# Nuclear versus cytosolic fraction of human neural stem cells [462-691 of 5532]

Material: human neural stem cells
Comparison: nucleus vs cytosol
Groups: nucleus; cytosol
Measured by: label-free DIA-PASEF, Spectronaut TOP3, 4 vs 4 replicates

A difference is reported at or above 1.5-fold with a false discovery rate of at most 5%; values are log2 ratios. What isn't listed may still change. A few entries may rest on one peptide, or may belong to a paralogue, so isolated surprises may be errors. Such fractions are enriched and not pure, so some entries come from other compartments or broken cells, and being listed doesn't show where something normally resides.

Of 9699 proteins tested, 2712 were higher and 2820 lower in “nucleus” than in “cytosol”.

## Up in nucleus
ADNP2, Activity-dependent neuroprotector homeobox protein 2  +3.5, 4/4 agree, q=0.0003
PBRM1, Protein polybromo-1  +3.5, 4/4 agree, q=8e-05
ZBTB40, Zinc finger and BTB domain-containing protein 40  +3.5, 4/4 agree, q=3e-06
WDR43, WD repeat-containing protein 43  +3.5, 4/4 agree, q=3e-05
MPG, DNA-3-methyladenine glycosylase  +3.5, 4/4 agree, q=2e-06
NUP210, Nuclear pore membrane glycoprotein 210  +3.5, 4/4 agree, q=2e-06
ZNF740, Zinc finger protein 740  +3.5, 4/4 agree, q=4e-05
TFCP2, Alpha-globin transcription factor CP2  +3.5, 4/4 agree, q=8e-06
ING4, Inhibitor of growth protein 4  +3.5, 4/4 agree, q=2e-05
NIPBL, Nipped-B-like protein  +3.4, 4/4 agree, q=2e-05
CBX8, Chromobox protein homolog 8  +3.4, 4/4 agree, q=4e-06
DMAP1, DNA methyltransferase 1-associated protein 1  +3.4, 4/4 agree, q=4e-05
LMNA, Prelamin-A/C  +3.4, 4/4 agree, q=0.0001
CXXC5, CXXC-type zinc finger protein 5  +3.4, 4/4 agree, q=7e-06
LHX2, LIM/homeobox protein Lhx2  +3.4, 4/4 agree, q=0.0002
CMAS, N-acylneuraminate cytidylyltransferase  +3.4, 4/4 agree, q=4e-06
HDGFL2, Hepatoma-derived growth factor-related protein 2  +3.4, 4/4 agree, q=8e-06
TFAM, Transcription factor A, mitochondrial  +3.4, 4/4 agree, q=1e-05
RAD51AP1, RAD51-associated protein 1  +3.4, 4/4 agree, q=2e-05
SAFB2, Scaffold attachment factor B2  +3.4, 4/4 agree, q=4e-05
BICRA, BRD4-interacting chromatin-remodeling complex-associated protein  +3.4, 4/4 agree, q=5e-05
LMNB2, Lamin-B2  +3.4, 4/4 agree, q=4e-06
TGIF2, Homeobox protein TGIF2  +3.4, 4/4 agree, q=7e-05
ZFHX3, Zinc finger homeobox protein 3  +3.4, 4/4 agree, q=4e-05
FSBP, Fibrinogen silencer-binding protein  +3.4, 4/4 agree, q=7e-05
ZBTB39, Zinc finger and BTB domain-containing protein 39  +3.4, 4/4 agree, q=2e-05
MGA, MAX gene-associated protein  +3.4, 4/4 agree, q=0.0001
SP4, Transcription factor Sp4  +3.4, 4/4 agree, q=5e-05
ZNF592, Zinc finger protein 592  +3.4, 4/4 agree, q=0.002
RAD18, E3 ubiquitin-protein ligase RAD18  +3.4, 4/4 agree, q=3e-06
ATF3, Cyclic AMP-dependent transcription factor ATF-3  +3.4, 4/4 agree, q=0.0002
ARID3A, AT-rich interactive domain-containing protein 3A  +3.4, 4/4 agree, q=6e-05
PRDM10, PR domain zinc finger protein 10  +3.4, 4/4 agree, q=6e-06
IKZF4, Zinc finger protein Eos  +3.4, 4/4 agree, q=2e-05
LRRC17, Leucine-rich repeat-containing protein 17  +3.3, 3/3 agree, q=0.001
TCF7L2, Transcription factor 7-like 2  +3.3, 4/4 agree, q=3e-05
MYBL2, Myb-related protein B  +3.3, 4/4 agree, q=5e-05
FN1, Fibronectin  +3.3, 4/4 agree, q=3e-05
RFX5, DNA-binding protein RFX5  +3.3, 4/4 agree, q=1e-05
PDS5B, Sister chromatid cohesion protein PDS5 homolog B  +3.3, 4/4 agree, q=2e-06
ELF1, ETS-related transcription factor Elf-1  +3.3, 4/4 agree, q=8e-06
NR2C2, Nuclear receptor subfamily 2 group C member 2  +3.3, 4/4 agree, q=3e-06
WDR46, WD repeat-containing protein 46  +3.3, 4/4 agree, q=2e-05
MORF4L1, Mortality factor 4-like protein 1  +3.3, 4/4 agree, q=2e-06
KIF18B, Kinesin-like protein KIF18B  +3.3, 4/4 agree, q=3e-05
CHAMP1, Chromosome alignment-maintaining phosphoprotein 1  +3.3, 4/4 agree, q=1e-05
TRA2A, Transformer-2 protein homolog alpha  +3.3, 4/4 agree, q=2e-06
ZNF512B, Zinc finger protein 512B  +3.3, 4/4 agree, q=6e-06
SALL4, Sal-like protein 4  +3.3, 4/4 agree, q=3e-06
TASOR2, Protein TASOR 2  +3.3, 4/4 agree, q=0.0003
ATAD2, ATPase family AAA domain-containing protein 2  +3.3, 4/4 agree, q=4e-05
LMNB1, Lamin-B1  +3.3, 4/4 agree, q=3e-06
NAA40, N-alpha-acetyltransferase 40  +3.3, 4/4 agree, q=5e-06
YY1, Transcriptional repressor protein YY1  +3.3, 4/4 agree, q=4e-05
RREB1, Ras-responsive element-binding protein 1  +3.3, 4/4 agree, q=1e-05
TRIM39, E3 ubiquitin-protein ligase TRIM39  +3.3, 4/4 agree, q=0.003
ZNF462, Zinc finger protein 462  +3.3, 4/4 agree, q=0.0001
C2orf42, Uncharacterized protein C2orf42  +3.3, 4/4 agree, q=0.01
NOLC1, Nucleolar and coiled-body phosphoprotein 1  +3.3, 4/4 agree, q=4e-05
ZNF644, Zinc finger protein 644  +3.3, 4/4 agree, q=8e-06
HMBOX1, Homeobox-containing protein 1  +3.3, 4/4 agree, q=4e-06
SRSF10, Serine/arginine-rich splicing factor 10  +3.3, 4/4 agree, q=2e-06
BCL7A, B-cell CLL/lymphoma 7 protein family member A  +3.3, 4/4 agree, q=5e-05
TRA2B, Transformer-2 protein homolog beta  +3.2, 4/4 agree, q=2e-06
TERF2, Telomeric repeat-binding factor 2  +3.2, 4/4 agree, q=1e-05
HMGXB4, HMG domain-containing protein 4  +3.2, 4/4 agree, q=1e-05
CDCA7L, Cell division cycle-associated 7-like protein  +3.2, 4/4 agree, q=5e-05
C1orf174, UPF0688 protein C1orf174  +3.2, 4/4 agree, q=4e-06
EHMT1, Histone-lysine N-methyltransferase EHMT1  +3.2, 4/4 agree, q=1e-05
SS18L1, Calcium-responsive transactivator  +3.2, 4/4 agree, q=9e-05
RBPJ, Recombining binding protein suppressor of hairless  +3.2, 4/4 agree, q=3e-06
CASKIN1, Caskin-1  +3.2, 4/4 agree, q=0.0002
BARD1, BRCA1-associated RING domain protein 1  +3.2, 4/4 agree, q=3e-06
ATAD5, ATPase family AAA domain-containing protein 5  +3.2, 4/4 agree, q=1e-05
ZC3H11A, Zinc finger CCCH domain-containing protein 11A  +3.2, 4/4 agree, q=2e-05
ESCO1, N-acetyltransferase ESCO1  +3.2, 4/4 agree, q=2e-05
RHOBTB1, Rho-related BTB domain-containing protein 1  +3.2, 2/2 agree, q=0.02
MAX, Protein max  +3.2, 4/4 agree, q=3e-06
ATF7, Cyclic AMP-dependent transcription factor ATF-7  +3.2, 4/4 agree, q=3e-06
DACH1, Dachshund homolog 1  +3.2, 4/4 agree, q=0.001
CBX2, Chromobox protein homolog 2  +3.2, 4/4 agree, q=6e-06
ZBTB33, Transcriptional regulator Kaiso  +3.2, 4/4 agree, q=4e-05
FBXO38, F-box only protein 38  +3.2, 4/4 agree, q=5e-06
ZNF280C, Zinc finger protein 280C  +3.2, 4/4 agree, q=0.0002
BCL7B, B-cell CLL/lymphoma 7 protein family member B  +3.2, 4/4 agree, q=5e-06
PCGF6, Polycomb group RING finger protein 6  +3.2, 4/4 agree, q=3e-06
SP1, Transcription factor Sp1  +3.1, 4/4 agree, q=5e-06
THRAP3, Thyroid hormone receptor-associated protein 3  +3.1, 4/4 agree, q=5e-06
BRD4, Bromodomain-containing protein 4  +3.1, 4/4 agree, q=0.0003
ZBED4, Zinc finger BED domain-containing protein 4  +3.1, 4/4 agree, q=3e-06
MNT, Max-binding protein MNT  +3.1, 4/4 agree, q=2e-05
SAP18, Histone deacetylase complex subunit SAP18  +3.1, 4/4 agree, q=8e-06
MBD3, Methyl-CpG-binding domain protein 3  +3.1, 4/4 agree, q=5e-05
WDR75, WD repeat-containing protein 75  +3.1, 4/4 agree, q=5e-06
CIZ1, Cip1-interacting zinc finger protein  +3.1, 4/4 agree, q=2e-05
EP400, E1A-binding protein p400  +3.1, 4/4 agree, q=0.0002
ING5, Inhibitor of growth protein 5  +3.1, 4/4 agree, q=2e-05
SMARCA4, SWI/SNF-related matrix-associated actin-dependent regulator of chromatin subfamily A member 4  +3.1, 4/4 agree, q=3e-06
BMI1, Polycomb complex protein BMI-1  +3.1, 4/4 agree, q=2e-05
GTF2IRD1, General transcription factor II-I repeat domain-containing protein 1  +3.1, 4/4 agree, q=6e-06
ZBTB43, Zinc finger and BTB domain-containing protein 43  +3.1, 4/4 agree, q=6e-06
ZNF646, Zinc finger protein 646  +3.1, 4/4 agree, q=3e-06
H3C15, Histone H3.2  +3.1, 4/4 agree, q=0.0001
BCLAF1, Bcl-2-associated transcription factor 1  +3.1, 4/4 agree, q=3e-06
MSANTD3, Myb/SANT-like DNA-binding domain-containing protein 3  +3.1, 4/4 agree, q=2e-05
RIF1, Telomere-associated protein RIF1  +3.1, 4/4 agree, q=0.002
ZNF516, Zinc finger protein 516  +3.1, 4/4 agree, q=2e-05
PCGF1, Polycomb group RING finger protein 1  +3.1, 4/4 agree, q=6e-06
ATAD2B, ATPase family AAA domain-containing protein 2B  +3.1, 4/4 agree, q=0.0004
MTA2, Metastasis-associated protein MTA2  +3.1, 4/4 agree, q=5e-05
ZNF219, Zinc finger protein 219  +3.1, 4/4 agree, q=3e-06
CBX3, Chromobox protein homolog 3  +3.1, 4/4 agree, q=3e-05
KLF3, Krueppel-like factor 3  +3.0, 4/4 agree, q=0.0007
DHX8, ATP-dependent RNA helicase DHX8  +3.0, 4/4 agree, q=2e-06
ZNF148, Zinc finger protein 148  +3.0, 4/4 agree, q=0.0001

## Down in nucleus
PLD1, Phospholipase D1  -2.2, 2/2 agree, q=0.002
GYS1, Glycogen [starch] synthase, muscle  -2.2, 4/4 agree, q=2e-05
SUCLG2, Succinate--CoA ligase [GDP-forming] subunit beta, mitochondrial  -2.2, 4/4 agree, q=0.0006
UGT3A2, UDP-glucuronosyltransferase 3A2  -2.2, 2/2 agree, q=0.002
ITPA, Inosine triphosphate pyrophosphatase  -2.2, 4/4 agree, q=0.0003
ATG3, Ubiquitin-like-conjugating enzyme ATG3  -2.2, 4/4 agree, q=0.0002
QPRT, Nicotinate-nucleotide pyrophosphorylase [carboxylating]  -2.2, 4/4 agree, q=0.001
GFPT1, Glutamine--fructose-6-phosphate aminotransferase [isomerizing] 1  -2.2, 4/4 agree, q=9e-05
SNX2, Sorting nexin-2  -2.2, 4/4 agree, q=3e-05
UBA2, SUMO-activating enzyme subunit 2  -2.2, 4/4 agree, q=0.0005
GNL1, Guanine nucleotide-binding protein-like 1  -2.2, 4/4 agree, q=5e-05
GBE1, 1,4-alpha-glucan-branching enzyme  -2.2, 4/4 agree, q=0.0004
GSTM3, Glutathione S-transferase Mu 3  -2.2, 4/4 agree, q=3e-05
ENOPH1, Enolase-phosphatase E1  -2.2, 4/4 agree, q=0.0002
GPX1, Glutathione peroxidase 1  -2.2, 4/4 agree, q=2e-05
NIT1, Deaminated glutathione amidase  -2.2, 4/4 agree, q=0.0003
PSMC1, 26S proteasome regulatory subunit 4  -2.2, 4/4 agree, q=4e-05
COMMD3, COMM domain-containing protein 3  -2.2, 4/4 agree, q=0.0002
SYAP1, Synapse-associated protein 1  -2.2, 4/4 agree, q=0.0004
CKB, Creatine kinase B-type  -2.2, 4/4 agree, q=0.0002
USO1, General vesicular transport factor p115  -2.2, 4/4 agree, q=0.0002
TBC1D5, TBC1 domain family member 5  -2.2, 4/4 agree, q=6e-05
COG3, Conserved oligomeric Golgi complex subunit 3  -2.2, 4/4 agree, q=6e-05
GOLGA4, Golgin subfamily A member 4  -2.2, 4/4 agree, q=2e-05
ACADM, Medium-chain specific acyl-CoA dehydrogenase, mitochondrial  -2.2, 4/4 agree, q=0.0001
PGM2, Phosphopentomutase  -2.2, 4/4 agree, q=0.0003
SUGT1, Protein SGT1 homolog  -2.2, 4/4 agree, q=0.0002
DCK, Deoxycytidine kinase  -2.2, 4/4 agree, q=0.0003
RAB3GAP1, Rab3 GTPase-activating protein catalytic subunit  -2.2, 4/4 agree, q=0.0001
PTS, 6-pyruvoyl tetrahydrobiopterin synthase  -2.2, 4/4 agree, q=0.0002
IPO9, Importin-9  -2.2, 4/4 agree, q=0.0001
HUWE1, E3 ubiquitin-protein ligase HUWE1  -2.2, 4/4 agree, q=0.0001
PYGB, Glycogen phosphorylase, brain form  -2.2, 4/4 agree, q=1e-05
PRDX1, Peroxiredoxin-1  -2.2, 4/4 agree, q=0.0002
MIF, Macrophage migration inhibitory factor  -2.2, 4/4 agree, q=0.001
ACSS2, Acetyl-coenzyme A synthetase, cytoplasmic  -2.2, 4/4 agree, q=7e-05
STAT1, Signal transducer and activator of transcription 1-alpha/beta  -2.2, 4/4 agree, q=5e-05
HIBADH, 3-hydroxyisobutyrate dehydrogenase, mitochondrial  -2.2, 4/4 agree, q=0.002
PSMF1, Proteasome inhibitor PI31 subunit  -2.2, 4/4 agree, q=0.0009
SAE1, SUMO-activating enzyme subunit 1  -2.2, 4/4 agree, q=0.0003
FAM114A2, Protein FAM114A2  -2.2, 4/4 agree, q=0.0003
TTC38, Tetratricopeptide repeat protein 38  -2.2, 4/4 agree, q=0.0002
PDXDC1, Pyridoxal-dependent decarboxylase domain-containing protein 1  -2.2, 4/4 agree, q=5e-05
TUFM, Elongation factor Tu, mitochondrial  -2.2, 4/4 agree, q=5e-05
BLVRB, Flavin reductase (NADPH)  -2.2, 4/4 agree, q=0.0002
PSMD2, 26S proteasome non-ATPase regulatory subunit 2  -2.2, 4/4 agree, q=3e-05
COG5, Conserved oligomeric Golgi complex subunit 5  -2.2, 4/4 agree, q=7e-05
ISG15, Ubiquitin-like protein ISG15  -2.2, 4/4 agree, q=0.0002
STIP1, Stress-induced-phosphoprotein 1  -2.2, 4/4 agree, q=0.0003
SRM, Spermidine synthase  -2.2, 4/4 agree, q=0.0001
GBF1, Golgi-specific brefeldin A-resistance guanine nucleotide exchange factor 1  -2.2, 4/4 agree, q=7e-05
ABRAXAS2, BRISC complex subunit Abraxas 2  -2.2, 4/4 agree, q=0.0004
PTGR2, Prostaglandin reductase 2  -2.2, 4/4 agree, q=0.0005
ARL2BP, ADP-ribosylation factor-like protein 2-binding protein  -2.2, 4/4 agree, q=9e-05
WNK3, Serine/threonine-protein kinase WNK3  -2.2, 4/4 agree, q=4e-05
VPS26C, Vacuolar protein sorting-associated protein 26C  -2.2, 4/4 agree, q=5e-05
MAPK14, Mitogen-activated protein kinase 14  -2.2, 4/4 agree, q=0.0001
TXNRD1, Thioredoxin reductase 1, cytoplasmic  -2.2, 4/4 agree, q=0.0003
GPHN, Gephyrin  -2.2, 4/4 agree, q=0.0001
PSMA3, Proteasome subunit alpha type-3  -2.2, 4/4 agree, q=0.0001
PC, Pyruvate carboxylase, mitochondrial  -2.2, 4/4 agree, q=0.0002
GMPR2, GMP reductase 2  -2.2, 4/4 agree, q=0.0004
RNPEP, Aminopeptidase B  -2.2, 4/4 agree, q=0.0005
BCAT2, Branched-chain-amino-acid aminotransferase, mitochondrial  -2.2, 4/4 agree, q=0.001
ADCY10, Adenylate cyclase type 10  -2.2, 3/3 agree, q=0.0009
UBA5, Ubiquitin-like modifier-activating enzyme 5  -2.2, 4/4 agree, q=5e-05
OAT, Ornithine aminotransferase, mitochondrial  -2.2, 4/4 agree, q=5e-05
GPCPD1, Glycerophosphocholine phosphodiesterase GPCPD1  -2.2, 4/4 agree, q=8e-05
HEBP1, Heme-binding protein 1  -2.2, 4/4 agree, q=0.002
PGM1, Phosphoglucomutase-1  -2.2, 4/4 agree, q=0.002
GALM, Galactose mutarotase  -2.2, 4/4 agree, q=0.001
DTYMK, Thymidylate kinase  -2.2, 4/4 agree, q=7e-05
KIF11, Kinesin-like protein KIF11  -2.2, 4/4 agree, q=2e-05
PROSER2, Proline and serine-rich protein 2  -2.2, 4/4 agree, q=0.0001
DPP3, Dipeptidyl peptidase 3  -2.2, 4/4 agree, q=0.0006
ALDH7A1, Alpha-aminoadipic semialdehyde dehydrogenase  -2.2, 4/4 agree, q=0.0006
GAA, Lysosomal alpha-glucosidase  -2.2, 4/4 agree, q=0.0008
LYRM7, Complex III assembly factor LYRM7  -2.2, 4/4 agree, q=0.0003
SCRN1, Secernin-1  -2.2, 4/4 agree, q=0.0002
GFUS, GDP-L-fucose synthase  -2.2, 4/4 agree, q=0.0002
PFKM, ATP-dependent 6-phosphofructokinase, muscle type  -2.2, 4/4 agree, q=8e-05
APPL1, DCC-interacting protein 13-alpha  -2.2, 4/4 agree, q=0.0002
SEC31A, Protein transport protein Sec31A  -2.1, 4/4 agree, q=0.0002
USP5, Ubiquitin carboxyl-terminal hydrolase 5  -2.1, 4/4 agree, q=0.0004
APEH, Acylamino-acid-releasing enzyme  -2.1, 4/4 agree, q=0.0008
DFFA, DNA fragmentation factor subunit alpha  -2.1, 4/4 agree, q=0.0002
E2F7, Transcription factor E2F7  -2.1, 4/4 agree, q=0.0002
TBCB, Tubulin-folding cofactor B  -2.1, 4/4 agree, q=0.0004
RRM1, Ribonucleoside-diphosphate reductase large subunit  -2.1, 4/4 agree, q=0.0002
HPRT1, Hypoxanthine-guanine phosphoribosyltransferase  -2.1, 4/4 agree, q=0.0003
PSMD5, 26S proteasome non-ATPase regulatory subunit 5  -2.1, 4/4 agree, q=0.0007
PFKL, ATP-dependent 6-phosphofructokinase, liver type  -2.1, 4/4 agree, q=3e-05
CBR3, Carbonyl reductase [NADPH] 3  -2.1, 3/3 agree, q=0.002
ACOT7, Cytosolic acyl coenzyme A thioester hydrolase  -2.1, 4/4 agree, q=0.0002
PRPSAP2, Phosphoribosyl pyrophosphate synthase-associated protein 2  -2.1, 4/4 agree, q=0.0003
PLAA, Phospholipase A-2-activating protein  -2.1, 4/4 agree, q=0.0001
PSMB5, Proteasome subunit beta type-5  -2.1, 4/4 agree, q=0.0002
SELENBP1, Methanethiol oxidase  -2.1, 4/4 agree, q=0.001
PSAT1, Phosphoserine aminotransferase  -2.1, 4/4 agree, q=0.0005
BCAT1, Branched-chain-amino-acid aminotransferase, cytosolic  -2.1, 4/4 agree, q=0.0002
BIRC6, Dual E2 ubiquitin-conjugating enzyme/E3 ubiquitin-protein ligase BIRC6  -2.1, 4/4 agree, q=0.0001
GCA, Grancalcin  -2.1, 4/4 agree, q=0.0004
COPZ1, Coatomer subunit zeta-1  -2.1, 4/4 agree, q=9e-05
UBR4, E3 ubiquitin-protein ligase UBR4  -2.1, 4/4 agree, q=5e-05
HADH, Hydroxyacyl-coenzyme A dehydrogenase, mitochondrial  -2.1, 4/4 agree, q=0.0006
SAMHD1, Deoxynucleoside triphosphate triphosphohydrolase SAMHD1  -2.1, 4/4 agree, q=4e-05
DNAAF2, Protein kintoun  -2.1, 4/4 agree, q=0.001
SERPINB7, Serpin B7  -2.1, 4/4 agree, q=0.002
TXNDC9, Thioredoxin domain-containing protein 9  -2.1, 4/4 agree, q=6e-05
PEA15, Astrocytic phosphoprotein PEA-15  -2.1, 4/4 agree, q=0.0004
UCK2, Uridine-cytidine kinase 2  -2.1, 4/4 agree, q=3e-05
BPGM, Bisphosphoglycerate mutase  -2.1, 4/4 agree, q=0.0008
TPD52L2, Tumor protein D54  -2.1, 4/4 agree, q=7e-05
CPT2, Carnitine O-palmitoyltransferase 2, mitochondrial  -2.1, 4/4 agree, q=0.0003
CAP2, Adenylyl cyclase-associated protein 2  -2.1, 4/4 agree, q=0.0002